# Proteins purified with tagged GIGANTEA from Arabidopsis rosettes late in the light period (ZT7), short days

GIGANTEA (GI) is a clock-associated protein that acts as a scaffold for F-box proteins and transcriptional regulators controlling flowering time. Plants of the gi-2 mutant rescued with a 35S-driven GI-3xFLAG-6His construct were grown in 8 h light / 16 h dark cycles. Rosettes were collected 7 h after dawn, near the end of the light period, and GI complexes were isolated by sequential FLAG and His affinity purification. Wild-type rosettes taken through the same procedure at several times of day serve as the background control.

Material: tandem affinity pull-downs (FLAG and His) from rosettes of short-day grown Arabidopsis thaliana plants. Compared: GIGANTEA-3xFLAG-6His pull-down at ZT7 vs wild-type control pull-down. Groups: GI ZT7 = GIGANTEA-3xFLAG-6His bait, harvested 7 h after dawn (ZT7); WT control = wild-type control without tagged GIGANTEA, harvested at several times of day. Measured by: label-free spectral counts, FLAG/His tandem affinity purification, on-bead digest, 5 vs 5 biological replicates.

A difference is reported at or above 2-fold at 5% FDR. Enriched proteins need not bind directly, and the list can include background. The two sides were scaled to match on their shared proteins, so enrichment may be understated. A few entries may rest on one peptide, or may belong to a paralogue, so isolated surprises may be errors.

Of 659 proteins compared, 6 were enriched.

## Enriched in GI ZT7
symbol	protein	fold change	replicates agreeing
GI	Protein GIGANTEA	40x	5/5
ADO1	Adagio protein 1	37x	5/5

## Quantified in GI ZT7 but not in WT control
gene	protein	replicates detected
ADO2	Adagio protein 2	5/5
RPS27AA	Ubiquitin-ribosomal protein eS31z fusion protein	5/5
HSP70-18	Heat shock 70 kDa protein 18	5/5
UBP12	Ubiquitin C-terminal hydrolase 12	5/5

Enriched proteins include ZEITLUPE (ADO1) and LKP2 (ADO2), F-box photoreceptors known to bind GI directly. HSP70-18, the deubiquitinase UBP12 and ubiquitin also co-purify, in line with roles for chaperones and the ubiquitin system around GI.